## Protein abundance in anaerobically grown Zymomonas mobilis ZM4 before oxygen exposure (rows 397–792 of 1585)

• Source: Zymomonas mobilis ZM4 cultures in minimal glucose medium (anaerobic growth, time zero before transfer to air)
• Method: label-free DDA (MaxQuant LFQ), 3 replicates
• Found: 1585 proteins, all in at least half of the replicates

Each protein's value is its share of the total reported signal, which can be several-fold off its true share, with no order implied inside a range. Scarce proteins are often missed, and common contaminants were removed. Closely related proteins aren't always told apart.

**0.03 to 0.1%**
• accA (Acetyl-coenzyme A carboxylase carboxyl transferase subunit alpha)
• acpP (Acyl carrier protein)
• argC (N-acetyl-gamma-glutamyl-phosphate reductase (AGPR) (EC 1.2.1.38) (N-acetyl-glutamate semialdehyde dehydrogenase) (NAGSA dehydrogenase))
• argJ (Arginine biosynthesis bifunctional protein ArgJ)
• astB (N-succinylarginine dihydrolase)
• bamD (Outer membrane protein assembly factor BamD)
• cysD (Sulfate adenylyltransferase subunit 2)
• cysH (Phosphoadenosine 5'-phosphosulfate reductase)
• dapB (4-hydroxy-tetrahydrodipicolinate reductase)
• dapF (Diaminopimelate epimerase)
• def (Peptide deformylase)
• dksA (RNA polymerase-binding transcription factor DksA)
• era (GTPase Era)
• fur (Ferric uptake regulation protein)
• glf (Glucose facilitated diffusion protein)
• glmU (Bifunctional protein GlmU)
• hcp (Hydroxylamine reductase)
• hflX (GTPase HflX (GTP-binding protein HflX))
• hpf (Ribosome hibernation promoting factor (HPF))
• hpnD (Presqualene diphosphate synthase)
• ispDF (Bifunctional enzyme IspD/IspF)
• leuD (3-isopropylmalate dehydratase small subunit)
• lpd (Dihydrolipoyl dehydrogenase)
• mfd (Transcription-repair-coupling factor (TRCF) (EC 3.6.4.-))
• murD (UDP-N-acetylmuramoylalanine--D-glutamate ligase)
• murF (UDP-N-acetylmuramoyl-tripeptide--D-alanyl-D-alanine ligase (EC 6.3.2.10) (D-alanyl-D-alanine-adding enzyme))
• nnrD (ADP-dependent (S)-NAD(P)H-hydrate dehydratase (EC 4.2.1.136) (EC 5.1.99.6) (ADP-dependent NAD(P)HX dehydratase) (NAD(P)H-hydrate epimerase) (NAD(P)HX epimerase))
• obg (GTPase Obg)
• pdxA (4-hydroxythreonine-4-phosphate dehydrogenase)
• phoC (Acid phosphatase)
• prfA (Peptide chain release factor 1)
• prfC (Peptide chain release factor 3 (RF-3))
• proB (Glutamate 5-kinase)
• purE (N5-carboxyaminoimidazole ribonucleotide mutase (N5-CAIR mutase) (EC 5.4.99.18) (5-(carboxyamino)imidazole ribonucleotide mutase))
• purN (Phosphoribosylglycinamide formyltransferase (EC 2.1.2.2) (5'-phosphoribosylglycinamide transformylase) (GAR transformylase) (GART))
• Q8GF64 (Ketoreductase domain-containing protein)
• recA (Protein RecA)
• ribH (6,7-dimethyl-8-ribityllumazine synthase)
• rimP (Ribosome maturation factor RimP)
• rph (Ribonuclease PH)
• rppH (RNA pyrophosphohydrolase)
• rpsU (Small ribosomal subunit protein bS21)
• rsfS (Ribosomal silencing factor RsfS)
• secB (Protein-export protein SecB)
• secD (Protein translocase subunit SecD)
• surE (5'-nucleotidase SurE)
• thrB (Homoserine kinase)
• trmFO (Methylenetetrahydrofolate--tRNA-(uracil-5-)-methyltransferase TrmFO)
• trpA (Tryptophan synthase alpha chain)
• trpD (Anthranilate phosphoribosyltransferase (EC 2.4.2.18))
• trpR (NAD(P)H dehydrogenase (quinone))
• yidC (Membrane protein insertase YidC)
• ZMO0017 (Fmu (Sun) domain protein)
• ZMO0019 (Heparinase II/III family protein)
• ZMO0073 (CBS domain containing protein)
• ZMO0075 (PhoH family protein)
• ZMO0078 (CheW protein)
• ZMO0103 (Beta-lactamase)
• ZMO0110 (Glycosyl transferase family 2)
• ZMO0111 (ABC transporter related protein)
• ZMO0113 (Para-aminobenzoate synthase, subunit I (EC 4.1.3.27))
• ZMO0140 (Protein tyrosine phosphatase (EC 3.1.3.2))
• ZMO0142 (Alanine racemase domain protein)
• ZMO0179 (Fructose-bisphosphate aldolase (EC 4.1.2.13))
• ZMO0189 (L-serine dehydratase 1 (EC 4.3.1.17))
• ZMO0232 (RNA methyltransferase, TrmH family, group 3)
• ZMO0278 (3'-5' exonuclease)
• ZMO0410 (33 kDa chaperonin)
• ZMO0423 (FeS assembly protein SufB)
• ZMO0425 (FeS assembly ATPase SufC)
• ZMO0427 (Cysteine desulfurase (EC 2.8.1.7))
• ZMO0432 (Arginase/agmatinase/formiminoglutamase)
• ZMO0435 (17 kDa surface antigen)
• ZMO0439 (Pseudouridine synthase (EC 5.4.99.-))
• ZMO0442 (HAD-superfamily hydrolase, subfamily IA, variant 3)
• ZMO0443 (Ribonucleoside-diphosphate reductase subunit beta (EC 1.17.4.1))
• ZMO0452 (Pyrrolo-quinoline quinone)
• ZMO0478 (Two component transcriptional regulator, winged helix family)
• ZMO0490 (Oligopeptidase B (EC 3.4.21.83))
• ZMO0499 (Penicillin-binding protein, 1A family (EC 2.4.1.129))
• ZMO0511 (Uncharacterized acyl-CoA thioester hydrolase ZMO0511)
• ZMO0559 (ATPase)
• ZMO0563 (Chorismate mutase)
• ZMO0576 (Pseudouridine synthase (EC 5.4.99.-))
• ZMO0582 (FolC bifunctional protein (EC 6.3.2.17))
• ZMO0627 (Uncharacterized protein)
• ZMO0656 (Phosphoribosyltransferase)
• ZMO0694 (YfdX protein)
• ZMO0739 (Antibiotic biosynthesis monooxygenase)
• ZMO0760 (Glyoxalase/bleomycin resistance protein/dioxygenase)
• ZMO0781 (Transcriptional regulator, LysR family (EC 4.2.1.1))
• ZMO0797 (Short-chain dehydrogenase/reductase SDR)
• ZMO0862 (Nucleoid-associated protein ZMO0862)
• ZMO0867 (Hopanoid-associated sugar epimerase)
• ZMO0896 (PAS domain-containing protein)
• ZMO0908 (Lipopolysaccharide biosynthesis protein)
• ZMO0912 (DUF885 domain-containing protein)
• ZMO0935 (Glutathione S-transferase domain protein)
• ZMO0964 (RND efflux system, outer membrane lipoprotein, NodT family)
• ZMO0965 (Efflux pump membrane protein)
• ZMO0974 (Hopanoid biosynthesis associated protein HpnK)
• ZMO0992 (Peptidase S10 serine carboxypeptidase)
• ZMO1021 (Alpha/beta fold family hydrolase-like protein)
• ZMO1047 (Phosphate-binding protein PstS)
• ZMO1098 (Double-strand break repair helicase AddA)
• ZMO1135 (Peptidase U62 modulator of DNA gyrase)
• ZMO1167 (Peptidase S15)
• ZMO1198 (5-aminolevulinate synthase (EC 2.3.1.37) (5-aminolevulinic acid synthase) (Delta-ALA synthase) (Delta-aminolevulinate synthase))
• ZMO1214 (DEAD/DEAH box helicase domain protein)
• ZMO1251 (DUF3617 family protein)
• ZMO1272 (Succinylglutamic semialdehyde dehydrogenase)
• ZMO1299 (Capsular polysaccharide biosynthesis protein)
• ZMO1312 (Peptidylprolyl isomerase (EC 5.2.1.8))
• ZMO1334 (YceI family protein)
• ZMO1350 (Molybdopterin binding domain protein)
• ZMO1353 (UPF0303 protein ZMO1353)
• ZMO1370 (N-carbamoylputrescine amidase)
• ZMO1403 (Peptidase M23)
• ZMO1408 (Peptidase S9B dipeptidylpeptidase IV domain protein)
• ZMO1415 (Scaffold protein Nfu/NifU)
• ZMO1429 (RND efflux system, outer membrane lipoprotein, NodT family)
• ZMO1430 (Efflux transporter, RND family, MFP subunit)
• ZMO1441 (FAD dependent oxidoreductase)
• ZMO1442 (Glucosamine inositolphosphorylceramide transferase 1 N-terminal domain-containing protein)
• ZMO1475 (TonB-dependent receptor plug)
• ZMO1511 (DUF4167 domain-containing protein)
• ZMO1548 (Squalene-hopene cyclase (EC 5.4.99.17))
• ZMO1556 (Glutamate/cysteine ligase (EC 6.3.2.2))
• ZMO1571 (Cytochrome bd ubiquinol oxidase subunit I)
• ZMO1581 (Antibiotic biosynthesis monooxygenase)
• ZMO1657 (Tol-pal system protein YbgF)
• ZMO1675 (Protein-disulfide isomerase-like protein)
• ZMO1689 (Dihydroorotase (EC 3.5.2.3))
• ZMO1690 (Chaperone DnaJ domain protein)
• ZMO1718 (Uncharacterized protein)
• ZMO1722 (S-(hydroxymethyl)glutathione dehydrogenase (EC 1.1.1.284))
• ZMO1740 (Glutathione peroxidase)
• ZMO1745 (Methionine synthase (EC 2.1.1.13))
• ZMO1763 (Uncharacterized protein)
• ZMO1764 (ErfK/YbiS/YcfS/YnhG family protein)
• ZMO1885 (NADH:flavin oxidoreductase/NADH oxidase)
• ZMO1898 (Preprotein translocase, YajC subunit)
• ZMO1919 (Thiol-disulfide isomerase)
• ZMO1924 (Peptidase U32)
• ZMO1959 (Apolipoprotein A1/A4/E)
• ZMO2017 (Capsule biosynthesis phosphatase)

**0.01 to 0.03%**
• accD (Acetyl-coenzyme A carboxylase carboxyl transferase subunit beta (ACCase subunit beta) (Acetyl-CoA carboxylase carboxyltransferase subunit beta) (EC 6.4.1.2))
• aroC (Chorismate synthase)
• aroE (Shikimate dehydrogenase (NADP(+)) (SDH) (EC 1.1.1.25))
• bioB (Biotin synthase)
• clpS (ATP-dependent Clp protease adapter protein ClpS)
• cmk (Cytidylate kinase (CK) (EC 2.7.4.25) (Cytidine monophosphate kinase) (CMP kinase))
• cysC (Adenylyl-sulfate kinase (EC 2.7.1.25) (APS kinase) (ATP adenosine-5'-phosphosulfate 3'-phosphotransferase) (Adenosine-5'-phosphosulfate kinase))
• cysG (Siroheme synthase)
• dapE (Succinyl-diaminopimelate desuccinylase)
• dcd (dCTP deaminase (EC 3.5.4.13) (Deoxycytidine triphosphate deaminase))
• dnaJ (Chaperone protein DnaJ)
• dnaX (DNA polymerase III subunit gamma/tau (EC 2.7.7.7))
• dut (Deoxyuridine 5'-triphosphate nucleotidohydrolase)
• engB (GTP-binding protein EngB)
• fmt (Methionyl-tRNA formyltransferase)
• folE (GTP cyclohydrolase 1 (EC 3.5.4.16) (GTP cyclohydrolase I) (GTP-CH-I))
• ftsY (Signal recognition particle receptor FtsY (SRP receptor))
• gatC (Aspartyl/glutamyl-tRNA(Asn/Gln) amidotransferase subunit C (Asp/Glu-ADT subunit C) (EC 6.3.5.-))
• glmM (Phosphoglucosamine mutase)
• gloB (Hydroxyacylglutathione hydrolase (EC 3.1.2.6) (Glyoxalase II) (Glx II))
• gmk (Guanylate kinase)
• gpsA (Glycerol-3-phosphate dehydrogenase [NAD(P)+])
• gshB (Glutathione synthetase (EC 6.3.2.3) (GSH synthetase) (GSH-S) (GSHase) (Glutathione synthase))
• hisF (Imidazole glycerol phosphate synthase subunit HisF)
• hisH (Imidazole glycerol phosphate synthase subunit HisH)
• hisI (Phosphoribosyl-AMP cyclohydrolase)
• hpnE (Hydroxysqualene dehydroxylase)
• ispE (4-diphosphocytidyl-2-C-methyl-D-erythritol kinase)
• kup (Probable potassium transport system protein Kup)
• ligA (DNA ligase)
• miaB (tRNA-2-methylthio-N(6)-dimethylallyladenosine synthase)
• mnmA (tRNA-specific 2-thiouridylase MnmA)
• mnmG (tRNA uridine 5-carboxymethylaminomethyl modification enzyme MnmG)
• mscL (Large-conductance mechanosensitive channel)
• mutL (DNA mismatch repair protein MutL)
• nifH (Nitrogenase iron protein)
• parC (DNA topoisomerase 4 subunit A (EC 5.99.1.3) (Topoisomerase IV subunit A))
• parE (DNA topoisomerase 4 subunit B (EC 5.99.1.3) (Topoisomerase IV subunit B))
• phoD (Alkaline phosphatase PhoD)
• phoU (Phosphate-specific transport system accessory protein PhoU homolog)
• plsX (Phosphate acyltransferase)
• proC (Pyrroline-5-carboxylate reductase (P5C reductase) (P5CR) (EC 1.5.1.2) (PCA reductase))
• queA (S-adenosylmethionine:tRNA ribosyltransferase-isomerase)
• queC (7-cyano-7-deazaguanine synthase)
• queF (NADPH-dependent 7-cyano-7-deazaguanine reductase)
• rbfA (Ribosome-binding factor A)
• ribA (GTP cyclohydrolase-2 (EC 3.5.4.25) (GTP cyclohydrolase II))
• rimM (Ribosome maturation factor RimM)
• rimO (Ribosomal protein uS12 methylthiotransferase RimO)
• rlmN (Dual-specificity RNA methyltransferase RlmN)
• rnd (Ribonuclease D)
• rnr (Ribonuclease R (RNase R) (EC 3.1.13.1))
• rpmF (50S ribosomal protein L32)
• rsmG (Ribosomal RNA small subunit methyltransferase G)
• rsmH (Ribosomal RNA small subunit methyltransferase H)
• ruvB (Holliday junction branch migration complex subunit RuvB)
• secY (Protein translocase subunit SecY)
• tgt (Queuine tRNA-ribosyltransferase)
• thyA (Thymidylate synthase)
• trmB (tRNA (guanine-N(7)-)-methyltransferase)
• trpC (Indole-3-glycerol phosphate synthase)
• trpF (N-(5'-phosphoribosyl)anthranilate isomerase)
• ubiE (Ubiquinone/menaquinone biosynthesis C-methyltransferase UbiE)
• uppS (Isoprenyl transferase)
• uvrB (UvrABC system protein B)
• xseA (Exodeoxyribonuclease 7 large subunit)
• xseB (Exodeoxyribonuclease 7 small subunit)
• ZMO0021 (4Fe-4S ferredoxin-type domain-containing protein)
• ZMO0035 (Ankyrin)
• ZMO0061 (Histidine acid phosphatase)
• ZMO0062 (Aldo/keto reductase)
• ZMO0072 (NHL repeat-containing protein)
• ZMO0083 (CheA signal transduction histidine kinase)
• ZMO0086 ((P)ppGpp synthetase I, SpoT/RelA (EC 2.7.6.5))
• ZMO0125 (Cys-tRNA(Pro)/Cys-tRNA(Cys) deacylase (EC 4.2.-.-))
• ZMO0131 (Metallophosphoesterase)
• ZMO0139 (Aminoglycoside phosphotransferase)
• ZMO0143 (ABC transporter related protein)
• ZMO0145 (Peptidase M28)
• ZMO0148 (DUF2141 domain-containing protein)
• ZMO0156 (Uncharacterized protein)
• ZMO0161 (MotA/TolQ/ExbB proton channel)
• ZMO0188 (TonB-dependent siderophore receptor)
• ZMO0201 (Glutamine amidotransferase of anthranilate synthase)
• ZMO0215 (5-formyltetrahydrofolate cyclo-ligase (EC 6.3.3.2))
• ZMO0221 (Transcriptional regulator, CarD family)
• ZMO0227 (DNA polymerase I (EC 2.7.7.7))
• ZMO0236 (Iron-sulfur cluster carrier protein)
• ZMO0256 (D-lactate dehydrogenase (EC 1.1.1.28))
• ZMO0270 (Uncharacterized protein)
• ZMO0275 (ABC transporter related protein)
• ZMO0282 (Efflux transporter, RND family, MFP subunit)
• ZMO0287 (Efflux transporter, RND family, MFP subunit)
• ZMO0298 (Uncharacterized protein)
• ZMO0312 (Amidohydrolase (EC 3.5.1.32))
• ZMO0325 (Beta-barrel assembly complex subunit BamF)
• ZMO0335 (ATPase MipZ)
• ZMO0353 (4-diphosphocytidyl-2C-methyl-D-erythritol synthase)
• ZMO0361 (Transporter)
• ZMO0414 (MJ0042 family finger-like protein)
• ZMO0426 (SufBD protein)
• ZMO0444 (Lipolytic protein G-D-S-L family)
• ZMO0487 (HpcH/HpaI aldolase)
• ZMO0503 (Glycosyl transferase family 2)
• ZMO0548 (Signal transduction histidine kinase)
• ZMO0555 (YlxR domain-containing protein)
• ZMO0560 (Aminotransferase class I and II)
• ZMO0570 (Ribosomal L11 methyltransferase)
• ZMO0572 (ABC transporter, conserved site)
• ZMO0574 (DNA helicase (EC 3.6.4.12))
• ZMO0591 (NifU-like involved in Fe-S cluster formation)
• ZMO0605 (Flagellar hook-associated protein FlgK)
• ZMO0612 (Basal-body rod modification protein FlgD)
• ZMO0628 (Glycosyl transferase family 2)
• ZMO0635 (Flagellar motor switch protein FliG)
• ZMO0652 (Flagellar protein FliS)
• ZMO0654 (Polysaccharide deacetylase)
• ZMO0655 (Adenosine/AMP deaminase)
• ZMO0657 (Arginine/ornithine succinyltransferase subunit (EC 2.3.1.109))
• ZMO0668 (H+transporting two-sector ATPase C subunit)
• ZMO0713 (Ppx/GppA phosphatase)
• ZMO0716 (Polyphosphate kinase-2-related domain-containing protein)
• ZMO0719 (Lytic transglycosylase catalytic)
• ZMO0752 (Histidine phosphotransferase ChpT C-terminal domain-containing protein)
• ZMO0757 (TPR repeat-containing protein)
• ZMO0764 (Alpha/beta hydrolase fold protein)
• ZMO0767 (Uncharacterized protein)
• ZMO0776 (Methyltransferase type 12)
• ZMO0778 (Acriflavin resistance protein)
• ZMO0779 (Efflux transporter, RND family, MFP subunit)
• ZMO0787 (Glucose-methanol-choline oxidoreductase)
• ZMO0788 (Gluconate 2-dehydrogenase (Acceptor) (EC 1.1.99.3))
• ZMO0794 (Prolyl oligopeptidase (EC 3.4.21.26))
• ZMO0801 (Secretion protein HlyD family protein)
• ZMO0803 (Sporulation domain protein)
• ZMO0805 (NLP/P60 protein)
• ZMO0821 (Pyridoxal-5'-phosphate-dependent protein beta subunit)
• ZMO0825 (Peptidoglycan glycosyltransferase (EC 2.4.1.129))
• ZMO0840 (Sporulation domain protein)
• ZMO0853 (Peptidyl-prolyl cis-trans isomerase (PPIase) (EC 5.2.1.8))
• ZMO0865 (Replicative DNA helicase (EC 3.6.4.12))
• ZMO0886 (DUF192 domain-containing protein)
• ZMO0899 (Glutamine-dependent NAD(+) synthetase (EC 6.3.5.1) (NAD(+) synthase [glutamine-hydrolyzing]))
• ZMO0916 (Heavy metal transport/detoxification protein)
• ZMO0918 (Catalase (EC 1.11.1.6))
• ZMO0937 (Aromatic-amino-acid transaminase (EC 2.6.1.57))
• ZMO0963 (Transcriptional regulator, TetR family)
• ZMO0971 (Adenine deaminase)
• ZMO0989 (Heat shock protein Hsp20)
• ZMO1003 (Phosphomethylpyrimidine kinase (EC 2.7.4.7))
• ZMO1008 (FAD linked oxidase domain protein)
• ZMO1016 (Mammalian cell entry related domain protein)
• ZMO1022 (Cysteine desulfurase (EC 2.8.1.7))
• ZMO1033 (Cyclopropane-fatty-acyl-phospholipid synthase (EC 2.1.1.79))
• ZMO1056 (Polynucleotide adenylyltransferase region)
• ZMO1057 (GCN5-related N-acetyltransferase)
• ZMO1059 (Dihydroneopterin aldolase)
• ZMO1063 (Phage shock protein A, PspA)
• ZMO1068 (Preprotein translocase subunit SecD)
• ZMO1071 (MiaB-like tRNA modifying enzyme (EC 1.3.1.74))
• ZMO1085 (Cellulose synthase operon C domain protein)
• ZMO1087 (Lytic murein transglycosylase)
• ZMO1093 (Hydrolase, TatD family)
• ZMO1118 (Glutathione S-transferase domain protein)
• ZMO1130 (CinA domain protein)
• ZMO1136 (Cytochrome-c peroxidase (EC 1.11.1.5))
• ZMO1158 (Aspartate racemase)
• ZMO1177 (Two component transcriptional regulator, winged helix family)
• ZMO1186 (Lytic transglycosylase catalytic)
• ZMO1192 (UBA/THIF-type NAD/FAD binding protein)
• ZMO1228 (Mandelate racemase/muconate lactonizing protein)
• ZMO1233 (Mannose-1-phosphate guanylyltransferase/mannose-6-phosphate isomerase (EC 2.7.7.22))
• ZMO1264 (Mandelate racemase/muconate lactonizing protein)
• ZMO1271 (Uroporphyrin-III C-methyltransferase)
• ZMO1283 (Transcriptional regulator, LacI family (EC 5.1.1.1))
• ZMO1291 (Peptidase S10 serine carboxypeptidase)
• ZMO1307 (Fumarate hydratase class I (EC 4.2.1.2))
• ZMO1315 (Uncharacterized protein)
• ZMO1320 (Fmu (Sun) domain protein)
• ZMO1326 (PTS system fructose subfamily IIA component)
• ZMO1328 (tRNA/rRNA methyltransferase (SpoU))
• ZMO1355 (ABC transporter related protein)
• ZMO1373 (Uncharacterized protein)
• ZMO1385 (Toxic anion resistance family protein)
• ZMO1389 (Cytochrome c biogenesis protein transmembrane region)
• ZMO1392 (DUF2141 domain-containing protein)
• ZMO1400 (N-acetyltransferase domain-containing protein)
• ZMO1401 (Exodeoxyribonuclease III Xth)
• ZMO1423 (Peptidase M16 domain protein)
• ZMO1434 (LPS-assembly lipoprotein)
• ZMO1436 (DUF3576 domain-containing protein)
• ZMO1451 (Purine nucleoside permease)
• ZMO1460 (3-mercaptopyruvate sulfurtransferase (EC 2.8.1.2))
• ZMO1489 (3-deoxy-D-manno-octulosonate cytidylyltransferase (EC 2.7.7.38))
• ZMO1504 (Stringent starvation protein B)
• ZMO1518 (Inositol monophosphatase)
• ZMO1520 (DUF2093 domain-containing protein)
• ZMO1525 (RND efflux system, outer membrane lipoprotein, NodT family)
• ZMO1528 (Acriflavin resistance protein)
• ZMO1538 (DNA-directed DNA polymerase (EC 2.7.7.7))
• ZMO1543 (Cobalt chelatase, pCobT subunit (EC 6.6.1.2))
• ZMO1554 (Ribosomal RNA small subunit methyltransferase E (EC 2.1.1.193))
• ZMO1573 (Dyp-type peroxidase family)
• ZMO1589 (TIR protein)
• ZMO1592 (Alanine racemase (EC 5.1.1.1))
• ZMO1599 (Hopanoid biosynthesis associated RND transporter like protein HpnN)
• ZMO1602 (Acyl-CoA:diacylglycerol acyltransferase)
• ZMO1604 (Phosphodiesterase I (EC 3.1.4.1))
• ZMO1612 (Toluene tolerance family protein)
• ZMO1636 (Import inner membrane translocase subunit Tim44)
• ZMO1651 (PTSINtr with GAF domain, PtsP)
• ZMO1656 (Transcriptional regulator, XRE family)
• ZMO1667 (Carboxyl-terminal protease (EC 3.4.21.102))
• ZMO1671 (Uncharacterized protein)
• ZMO1678 (Prephenate dehydratase (EC 4.2.1.51))
• ZMO1701 (Outer-membrane lipoprotein carrier protein)
• ZMO1702 (Cell division protein FtsK/SpoIIIE)
• ZMO1703 (Ubiquinone biosynthesis hydroxylase, UbiH/UbiF/VisC/COQ6 family)
• ZMO1704 (Peptidase S16 lon domain protein)
• ZMO1710 (Signal peptidase I (EC 3.4.21.89))
• ZMO1712 (Peptidyl-prolyl cis-trans isomerase (EC 5.2.1.8))
• ZMO1738 (Two component transcriptional regulator, LytTR family)
• ZMO1746 (Homocysteine S-methyltransferase)
• ZMO1747 (Methylenetetrahydrofolate reductase (EC 1.5.1.20))
• ZMO1748 (Transcriptional regulator, ArsR family)
• ZMO1753 (Oxidoreductase FAD/NAD(P)-binding domain protein)
• ZMO1760 (Extracellular ligand-binding receptor)
• ZMO1773 (Aldo/keto reductase)
• ZMO1794 (TIGR02300 family protein)
• ZMO1800 (Phenazine biosynthesis protein PhzF family)
• ZMO1805 (Haloacid dehalogenase domain protein hydrolase)
• ZMO1812 (Electron transport complex subunit C)
• ZMO1814 (Electron transport complex subunit A)
• ZMO1822 (TonB-dependent siderophore receptor)
• ZMO1842 (FAD:protein FMN transferase (EC 2.7.1.180) (Flavin transferase))
• ZMO1845 (PhnA protein)
• ZMO1869 (Ribonuclease I-like protein)
• ZMO1870 (Nicotinate-nucleotide pyrophosphorylase (EC 2.4.2.19))
• ZMO1873 (Glutaredoxin)
• ZMO1876 (DUF2497 domain-containing protein)
• ZMO1889 (SAM-dependent methyltransferase-like protein)
• ZMO1892 (Lipoprotein)
• ZMO1901 (Inner membrane protein)
• ZMO1908 (SmpA/OmlA domain protein)
• ZMO1909 (DUF177 domain-containing protein)
• ZMO1933 (Type I restriction modification DNA specificity domain-containing protein)
• ZMO1957 (Glycosyl transferase group 1)
• ZMO1978 (ParB-like partition protein)
• ZMO1984 (Aldo/keto reductase)
• ZMO2025 (Biopolymer transport protein ExbD/TolR)